Homo sapiens ASGR1 Asialoglycoprotein receptor 1 [P07306]

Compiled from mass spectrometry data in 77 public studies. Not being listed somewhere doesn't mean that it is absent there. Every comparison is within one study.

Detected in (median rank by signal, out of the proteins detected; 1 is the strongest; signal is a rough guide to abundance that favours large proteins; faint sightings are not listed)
- HepG2 cells | no. 650 of 6400 (18 studies, middle half 420 to 990)
- C3A cells | no. 490 of 3400 (1 study)
- hepatocytes | no. 520 of 3500 (7 studies, 390 to 620)
- liver spheroids | no. 580 of 3700 (2 studies, 460 to 700)
- liver | no. 680 of 4700 (20 studies, middle half 540 to 830)
- HepAD38 cells | no. 710 of 4400 (1 study)
- primary hepatocytes | no. 850 of 4900 (3 studies, 790 to 1000)
- hepatocyte spheroids | no. 770 of 3200 (3 studies, 580 to 820)
- urine | no. 690 of 2200 (3 studies, 640 to 940)
- VL-17A cells | no. 1300 of 6100 (1 study)
- Huh7 cells | no. 1500 of 7500 (8 studies, middle half 1100 to 2000)
- bile | no. 790 of 2000 (2 studies, 220 to 1400)
- Huh7 cells (Homo sapiens with Severe acute respiratory syndrome coronavirus 2) | no. 1600 of 7600 (1 study)
- Hep3B2.1-7 cells | no. 1600 of 6600 (1 study)
- induced hepatocytes | no. 1500 of 5900 (1 study)
- Huh7 cells (Homo sapiens with SARS coronavirus) | no. 1600 of 6500 (1 study)
- Huh7 cells (Homo sapiens with MERS coronavirus) | no. 1700 of 6900 (1 study)
- metastatic pancreatic ductal adenocarcinoma tumor | no. 1900 of 7000 (1 study)
- SK-MEL-28 cells | no. 4400 of 11000 (1 study)
- 293T cells (Homo sapiens with Severe acute respiratory syndrome coronavirus 2) | no. 3700 of 7600 (1 study)
- 293T cells | no. 3800 of 7600 (1 study)
- bile duct | no. 3000 of 4600 (1 study)
- SNU-423 cells | no. 3800 of 6600 (1 study)
- HCT116 cells | no. 5600 of 11000 (1 study)

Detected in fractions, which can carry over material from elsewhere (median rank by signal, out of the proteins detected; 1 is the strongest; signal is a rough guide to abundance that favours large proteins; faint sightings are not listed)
- MIHA cells, extracellular vesicles | no. 150 of 1800 (1 study)
- liver, microsomes | no. 220 of 3800 (1 study)
- virions (Zaire ebolavirus with Homo sapiens) | no. 450 of 3300 (1 study)
- liver, RIPA-soluble fraction | no. 490 of 2200 (1 study)
- Huh7 cells, cytoplasm | no. 1200 of 5700 (1 study)
- liver, low-speed pellet | no. 960 of 3600 (1 study)

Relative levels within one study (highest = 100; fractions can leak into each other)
- hepatocytes 100, Kupffer cells 9
- HepG2 cells 100, Hep3B cells 63, PLC/PRF/5 cells 51, HuH-1 cells 51, down to SNU-182 cells 1
- HepG2 cells 100, K562 cells 1, RKO cells 1, LNCaP cells 1, down to HEK293 cells 1

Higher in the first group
- human C3A hepatocellular carcinoma cells | 3D culture vs 2D culture | 2.1-fold (n=3)
- induced hepatocytes differentiated from human iPSCs in culture vs human induced pluripotent stem cells | induced hepatocytes vs iPSCs, both control | quantified only in iHep control (n=5)
- human Ff-I01 iPSCs differentiated into hepatocyte-like cells in 2D culture | day 11 of differentiation vs day 0 iPSCs | 2.1-fold (n=3)
- human Ff-I01 iPSCs differentiated into hepatocyte-like cells in 2D culture | day 13 of differentiation vs day 0 iPSCs | 18-fold (n=3)
- human Ff-I01 iPSCs differentiated into hepatocyte-like cells in 2D culture | day 17 of differentiation vs day 0 iPSCs | 210-fold (n=2)
- human Ff-I01 iPSCs differentiated into hepatocyte-like cells in 2D culture | day 21 of differentiation vs day 0 iPSCs | 140-fold (n=3)
- fresh-frozen tumour tissue from patients with liver or bile duct cancers | hepatocellular carcinoma vs intrahepatic cholangiocarcinoma on normal liver | 13-fold (n=6)

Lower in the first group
- human Caco-2 cells | TNFa-mix vs untreated | 1.8-fold (n=6)
- stably transduced human cultured cells | PIM3 overexpression vs empty vector control | 1.6-fold (n=3)
- human Hep3B hepatoma cells with endogenous PNPLA3 (HiBiT-tagged) | PNPLA3-I148M vs wild-type PNPLA3 | 1.5-fold (n=8)
- human Hep3B hepatoma cells with endogenous PNPLA3 (HiBiT-tagged) | PNPLA3-I148M vs wild-type PNPLA3, both treated with oleic acid for 16 h | 1.3-fold (n=8)
- human Huh7 hepatoma cells | SARS-CoV infection (24 h) vs mock | 1.4-fold (n=3)
- human Huh7 hepatoma cells | SARS-CoV infection (48 h) vs mock | 1.5-fold (n=3)
- human Huh7.5 hepatoma cells transduced with lentivirus | Zika virus infection vs mock, in empty-vector control cells | 2.3-fold (n=4)
- human Huh7.5 hepatoma cells transduced with lentivirus | dengue virus 2 infection vs mock, in empty-vector control cells | 3.2-fold (n=5)
- liver tissue from patients with hepatocellular carcinoma | hepatocellular carcinoma tumor vs adjacent non-tumor tissue | 2.3-fold (n=124)
- liver tissue of hepatocellular carcinoma patients | hepatocellular carcinoma tumor vs matched adjacent non-tumor tissue | 2.1-fold (n=8)
- formalin-fixed paraffin-embedded liver tissue from patients with hepatocellular carcinoma | lymphocyte-rich hepatocellular carcinoma vs adjacent normal tissue | 2.4-fold (n=13)
- RIPA-soluble protein fraction of human liver tissue | severe alcohol-related hepatitis vs healthy liver | 2.1-fold (n=11)
- RIPA-insoluble protein fraction of human liver tissue | severe alcohol-related hepatitis vs healthy liver | 2.4-fold (n=11)

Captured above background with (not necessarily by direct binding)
- anti-HA pull-downs from human HepG2-NTCP cells transfected with empty vector or HA-tagged hepatitis B virus core protein | HBc-HA pull-down vs empty vector control pull-down | 2.4-fold (n=3)

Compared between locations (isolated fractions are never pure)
- Homo sapiens | hepatic stellate cells vs hepatocytes | quantified only in Hepatocytes (n=3)
- Homo sapiens | HepG2 cells vs PH5CH hepatocytes | quantified only in HepG2 (n=3)
- Homo sapiens | liver sinusoidal endothelial cells vs hepatocytes | quantified only in Hepatocytes (n=3)